# PCDHA2 (Protocadherin alpha-2) in Homo sapiens [Q9Y5H9]

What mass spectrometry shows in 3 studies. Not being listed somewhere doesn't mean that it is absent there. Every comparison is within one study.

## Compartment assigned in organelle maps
- plasma membrane [iNeurons]

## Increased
- cortical organoids (IDMA medium) vs undifferentiated iPSCs [10-week cortical organoids differentiated from human induced pluripotent stem cells vs human induced pluripotent stem cells (UCLiOO017-A-1 line)]: quantified only in IDMA organoid (n=3)
- cortical organoids (BrainPhys medium) vs undifferentiated iPSCs [10-week cortical organoids differentiated from human induced pluripotent stem cells vs human induced pluripotent stem cells (UCLiOO017-A-1 line)]: quantified only in BrainPhys organoid (n=3)
- 14 days of differentiation (PBS) vs undifferentiated [human neural stem cells differentiated in culture for 14 days vs human neural stem cells in culture]: 1.5× (n=3)